# Tra2b (Transformer-2 protein homolog beta), Mus musculus (entries 1 to 218 of 436)

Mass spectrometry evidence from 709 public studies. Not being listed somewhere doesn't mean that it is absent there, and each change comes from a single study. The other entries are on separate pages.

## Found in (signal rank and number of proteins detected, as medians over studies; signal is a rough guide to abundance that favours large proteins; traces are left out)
* cortical GFP-negative cells | no. 200 of 3900 (2 studies, 200 to 210)
* forebrain excitatory neurons | no. 230 of 4700 (1 study)
* induced regulatory T cells | no. 240 of 3800 (1 study)
* activated splenocytes | no. 280 of 5000 (1 study)
* rod photoreceptors | no. 130 of 1100 (1 study)
* pluripotent stem cells | no. 380 of 7000 (1 study)
* fetal liver HSPCs | no. 280 of 3800 (1 study)
* marginal zone B cells | no. 340 of 4900 (1 study)
* splenic marginal zone B cells | no. 340 of 4900 (1 study)
* CGR8 cells | no. 370 of 6000 (1 study)
* pancreatic cancer organoids | no. 340 of 5100 (1 study)
* primary neurons | no. 460 of 9200 (1 study)
* small cell lung cancer cells | no. 370 of 5700 (1 study)
* spinal cord macrophages | no. 460 of 8400 (1 study)
* spermatocytes | no. 420 of 7000 (1 study)
* J774A.1 cells | no. 390 of 5900 (1 study)
* microglia | no. 390 of 5600 (10 studies, middle half 260 to 800)
* astrocytes | no. 440 of 6800 (2 studies, 150 to 720)
* bone marrow inflammatory monocytes | no. 440 of 6700 (1 study)
* naive CD4+ T cells | no. 320 of 3500 (4 studies, 65 to 750)
* GT1-7 cells | no. 360 of 4200 (1 study)
* spinal cord stem cell cultures | no. 400 of 4900 (1 study)
* trachea | no. 200 of 1300 (1 study)
* leukemia stem cells | no. 450 of 6100 (2 studies, 240 to 660)
* CD8+ T cells | no. 470 of 6500 (15 studies, middle half 290 to 590)
* T cells | no. 420 of 5100 (4 studies, 280 to 650)
* γδT17 cells | no. 460 of 6100 (1 study)
* posterior presomitic mesoderm | no. 500 of 7400 (1 study)
* LSK hematopoietic stem and progenitor cells | no. 230 of 1500 (1 study)
* cancer-associated fibroblasts | no. 440 of 5500 (1 study)
* BMA3.1A7 cells | no. 450 of 5500 (1 study)
* kidney medullary cells | no. 410 of 4200 (1 study)
* intestinal epithelial cells | no. 540 of 7300 (1 study)
* anterior presomitic mesoderm | no. 550 of 7500 (1 study)
* hematopoietic progenitor cells | no. 540 of 6600 (1 study)
* pancreatic cancer cells | no. 570 of 7100 (1 study)
* somites | no. 590 of 7500 (1 study)
* CD4+ T cells | no. 540 of 6100 (9 studies, middle half 300 to 600)
* round spermatids | no. 540 of 6100 (2 studies, 440 to 650)
* pre-B cells | no. 400 of 3000 (2 studies, 110 to 680)
* bone marrow pro/pre-B cells | no. 480 of 4200 (1 study)
* tail tendon | no. 360 of 2300 (1 study)
* activated CD4+ T cells | no. 510 of 4600 (2 studies, 450 to 580)
* Hepa 1-6 cells | no. 590 of 6100 (2 studies, 270 to 920)
* spleen B cells | no. 580 of 5900 (2 studies, 550 to 620)
* activated B cells | no. 680 of 7800 (2 studies, 620 to 740)
* RAW264.7 cells | no. 560 of 5100 (4 studies, 100 to 1000)
* head | no. 600 of 5800 (1 study)
* femur | no. 630 of 6200 (1 study)
* iKras PDAC cells | no. 570 of 5100 (1 study)
* forearm bone | no. 640 of 6400 (1 study)
* pancreatic epithelial cells | no. 600 of 5400 (1 study)
* cerebral microvessels | no. 390 of 2300 (1 study)
* activated T cells | no. 390 of 2300 (1 study)
* blood basophils | no. 500 of 3700 (1 study)
* neocortex | no. 590 of 5100 (1 study)
* neuroblastoma tumor | no. 750 of 8200 (2 studies, 570 to 930)
* cortical cultures | no. 430 of 2700 (2 studies, 160 to 700)
* naive CD8+ T cells | no. 580 of 4700 (2 studies, 430 to 730)
* Neuro-2a cells | no. 610 of 5200 (4 studies, 270 to 1300)
* Hoxb8-FL cells | no. 430 of 2600 (1 study)
* T-cell blasts | no. 550 of 4100 (1 study)
* intestinal crypt (Paneth cell-enriched) | no. 270 of 1000 (1 study)
* primary myoblasts | no. 610 of 5000 (2 studies, 560 to 660)
* testis | no. 670 of 5900 (7 studies, 380 to 3900)
* blood progenitor cells | no. 800 of 8300 (1 study)
* spleen | no. 710 of 6300 (12 studies, middle half 490 to 1600)
* cortical cultures (Mus musculus with Human alphaherpesvirus 1) | no. 570 of 4100 (1 study)
* muscle stem cells | no. 680 of 5900 (2 studies, 630 to 740)
* neural stem cells | no. 530 of 3600 (4 studies, 410 to 820)
* type II pneumocytes | no. 360 of 1600 (1 study)
* MutuDC cells | no. 730 of 6400 (1 study)
* lung tumor | no. 640 of 5000 (2 studies, 410 to 880)
* pelvis | no. 710 of 6100 (1 study)
* skin fibroblasts | no. 680 of 5400 (1 study)
* B cells | no. 730 of 6000 (3 studies, 380 to 3000)
* tenocytes | no. 740 of 6200 (1 study)
* dorsal root ganglion macrophages | no. 400 of 1900 (1 study)
* ovary | no. 810 of 6900 (2 studies, 560 to 1100)
* spermatogonia | no. 750 of 5900 (2 studies, 690 to 810)
* lymph node T cells | no. 810 of 7000 (1 study)
* splenic CD4+ T cells | no. 400 of 1700 (1 study)
* IMG microglial cells | no. 860 of 7700 (2 studies, 840 to 880)
* mIMCD-3 cells | no. 700 of 5100 (2 studies, 440 to 960)
* MEF cells | no. 710 of 5100 (1 study)
* cytotoxic T cells | no. 840 of 6600 (5 studies, 530 to 1100)
* Y1 cells | no. 600 of 3400 (1 study)
* natural killer cells | no. 710 of 4600 (1 study)
* BV-2 cells | no. 810 of 6100 (4 studies, 660 to 1100)
* dentate gyrus granule cell layer | no. 640 of 3700 (1 study)
* mammary tumor cells | no. 550 of 2800 (2 studies, 540 to 570)
* bone marrow monocytes | no. 680 of 4100 (1 study)
* embryonic stem cells | no. 760 of 5000 (25 studies, middle half 480 to 890)
* colon tuft cells | no. 310 of 830 (1 study)
* hematopoietic stem cells | no. 420 of 1500 (3 studies, 350 to 2200)
* neural progenitor cells | no. 540 of 2400 (3 studies, 500 to 730)
* colon crypt stem cells | no. 440 of 1600 (1 study)
* lineage-negative bone marrow cells | no. 700 of 4000 (1 study)
* AML cells | no. 830 of 5600 (1 study)
* colon enterocytes | no. 430 of 1500 (1 study)
* Hoxb8 progenitor cells | no. 770 of 4800 (1 study)
* neural retina | no. 880 of 6200 (2 studies, 390 to 1400)
* Th2 cells | no. 960 of 7200 (2 studies, 610 to 1300)
* Hoxb8-derived macrophages | no. 740 of 4300 (1 study)
* spleen T cells | no. 650 of 3300 (1 study)
* forebrain | no. 990 of 7600 (1 study)
* cone photoreceptors | no. 380 of 1100 (1 study)
* blood myeloid cells | no. 880 of 6000 (1 study)
* bone marrow neutrophils | no. 720 of 4000 (3 studies, 510 to 750)
* colon absorptive progenitor cells | no. 460 of 1600 (1 study)
* retina | no. 760 of 4500 (12 studies, middle half 580 to 1000)
* brain endothelial cells | no. 760 of 4300 (5 studies, 320 to 1300)
* RIL-175 cells | no. 510 of 1900 (1 study)
* Paneth cells (Mus musculus with Salmonella enterica) | no. 790 of 4600 (1 study)
* preCFU-E bone marrow progenitors | no. 780 of 4400 (1 study)
* colon (Mus musculus with Citrobacter rodentium) | no. 810 of 4700 (1 study)
* thymus | no. 1100 of 7900 (2 studies, 710 to 1400)
* cortical thymic epithelial cells | no. 650 of 2900 (1 study)
* pancreatic islets | no. 920 of 5700 (6 studies, 470 to 2400)
* gastruloids | no. 860 of 5000 (1 study)
* embryonic fibroblasts | no. 850 of 4800 (26 studies, middle half 810 to 1300)
* calvaria | no. 830 of 4600 (1 study)
* Paneth cells | no. 850 of 4600 (1 study)
* splenic red pulp macrophages | no. 1000 of 6400 (1 study)
* bone marrow stromal cells | no. 360 of 800 (1 study)
* CLU177 cells | no. 810 of 4100 (1 study)
* muscle satellite cells | no. 660 of 2700 (1 study)
* stomach | no. 1100 of 7700 (3 studies, 1100 to 4500)
* NIH-3T3 cells | no. 830 of 4300 (9 studies, middle half 710 to 1100)
* small intestine | no. 1100 of 6900 (1 study)
* preMegE bone marrow progenitors | no. 840 of 4200 (1 study)
* colon secretory progenitor cells | no. 440 of 1100 (1 study)
* cultured microglia | no. 1100 of 7000 (1 study)
* bone marrow-derived dendritic cells (Mus musculus with Murine coronavirus) | no. 670 of 2600 (1 study)
* mesangial cells | no. 780 of 3500 (1 study)
* cortical neurons (Mus musculus with West Nile virus) | no. 930 of 4800 (1 study)
* immortalized bone marrow-derived macrophages | no. 890 of 4400 (5 studies, 470 to 990)
* reticulocytes | no. 590 of 1900 (1 study)
* kidney glomerulus | no. 1300 of 8800 (1 study)
* osteoclasts | no. 820 of 3400 (1 study)
* glomerular endothelial cells | no. 880 of 4000 (1 study)
* cortical neurons | no. 980 of 4900 (9 studies, middle half 850 to 2200)
* lung neutrophils | no. 890 of 4000 (2 studies, 470 to 1300)
* Ba/F3 cells | no. 980 of 4900 (3 studies, 470 to 1200)
* CT26 cells | no. 650 of 2100 (1 study)
* ileum | no. 1100 of 6100 (1 study)
* Pfa1 cells | no. 900 of 4100 (1 study)
* intestinal organoids | no. 960 of 4600 (3 studies, 720 to 1100)
* lung | no. 1100 of 5700 (19 studies, middle half 910 to 1500)
* peripheral nerve | no. 780 of 2900 (1 study)
* liver endothelial cells | no. 920 of 4100 (1 study)
* fibroblasts | no. 1200 of 6400 (2 studies, 700 to 1600)
* peritoneal macrophages | no. 1200 of 6800 (1 study)
* cardiac outflow tract | no. 1200 of 6200 (1 study)
* LM3 cells | no. 1100 of 5800 (1 study)
* mast cells | no. 1200 of 6600 (1 study)
* aortic root | no. 740 of 2400 (1 study)
* hepatocytes | no. 1100 of 5300 (4 studies, 630 to 2800)
* bone marrow-derived dendritic cells | no. 810 of 2900 (2 studies, 700 to 930)
* cochlea | no. 580 of 1500 (1 study)
* back skin | no. 920 of 3600 (1 study)
* Hoxb8-derived neutrophils | no. 960 of 3900 (1 study)
* distal colon | no. 1200 of 6000 (1 study)
* blastocyst | no. 1000 of 4300 (4 studies, 680 to 1300)
* Pfa1 embryonic fibroblasts | no. 690 of 1900 (1 study)
* Renca cells | no. 480 of 920 (1 study)
* nucleus pulposus | no. 1000 of 4300 (1 study)
* hippocampal CA pyramidal cell layer | no. 980 of 3800 (1 study)
* EpH4 cells | no. 680 of 1800 (1 study)
* NCU10K cells | no. 960 of 3600 (1 study)
* calvarial osteoblasts | no. 1100 of 4800 (1 study)
* liver-recruited macrophages | no. 1100 of 4600 (1 study)
* synovial fluid cells | no. 940 of 3100 (1 study)
* lymph node fibroblastic reticular cells | no. 890 of 2800 (1 study)
* cardiac endothelial cells | no. 790 of 2100 (1 study)
* thoracic aorta | no. 1500 of 7900 (1 study)
* bone marrow-derived macrophages | no. 1100 of 4300 (12 studies, middle half 990 to 1700)
* lung tumor-derived cells | no. 730 of 1800 (1 study)
* jejunum | no. 1300 of 5400 (3 studies, 1100 to 2100)
* proximal colon | no. 1300 of 5900 (1 study)
* cerebellum | no. 1200 of 4800 (10 studies, middle half 960 to 1400)
* granulosa cells | no. 1000 of 3200 (1 study)
* 3T3-L1 adipocytes | no. 960 of 3000 (1 study)
* monocytic MDSCs | no. 760 of 1900 (1 study)
* pancreas | no. 1500 of 7400 (2 studies, 1300 to 1700)
* lung adenocarcinoma cells | no. 1300 of 5500 (1 study)
* dorsal root ganglion | no. 1700 of 8800 (2 studies, 1600 to 1800)
* preosteoclasts | no. 1400 of 5600 (1 study)
* intestine | no. 1400 of 6000 (4 studies, 1000 to 1800)
* kidney tubules | no. 1400 of 6100 (2 studies)
* C2C12 myoblasts | no. 760 of 1700 (1 study)
* visceral adipose tissue | no. 1500 of 6300 (2 studies, 940 to 2000)
* heart left ventricle | no. 1200 of 4200 (5 studies, 850 to 2200)
* AML12 cells | no. 1200 of 4100 (3 studies, 860 to 2000)
* immortalized macrophages | no. 1300 of 4900 (1 study)
* hippocampal graft (Homo sapiens with Mus musculus) | no. 1700 of 7600 (1 study)
* small intestine epithelium | no. 1300 of 4200 (2 studies, 960 to 1500)
* cecum | no. 1300 of 4200 (1 study)
* morula | no. 1100 of 3300 (3 studies, 980 to 1800)
* C2C12 myotubes | no. 1200 of 3700 (4 studies, 560 to 1700)
* sublingual gland | no. 1200 of 3900 (1 study)
* colon epithelial cells | no. 1400 of 4700 (5 studies, 780 to 4300)
* epididymal white adipose tissue | no. 1600 of 6200 (3 studies, 1300 to 1700)
* cortico-hippocampal neurons | no. 1300 of 4000 (1 study)
* lung fibroblasts | no. 1700 of 7100 (1 study)
* oocytes | no. 1200 of 3700 (3 studies, 400 to 1700)
* embryonic cerebral cortex | no. 1600 of 6200 (2 studies, 1200 to 2000)
* LLC cells | no. 1500 of 5500 (1 study)
* alveolar macrophages | no. 1300 of 4000 (1 study)
* colon | no. 1200 of 3400 (11 studies, middle half 1100 to 1500)
* gonadal white adipocytes | no. 1800 of 7600 (1 study)
* bEnd.3 cells | no. 1600 of 5300 (2 studies, 1400 to 1700)
* primary hepatocytes | no. 1500 of 4900 (2 studies, 840 to 2200)
* liver | no. 1500 of 4900 (75 studies, middle half 1300 to 2100)
* pericytes | no. 1500 of 5000 (1 study)
* alveolar type 2 cells | no. 1300 of 3700 (1 study)
* intestinal crypts | no. 1400 of 3800 (2 studies, 1100 to 1600)
* paw skin | no. 1800 of 6900 (2 studies, 1700 to 2000)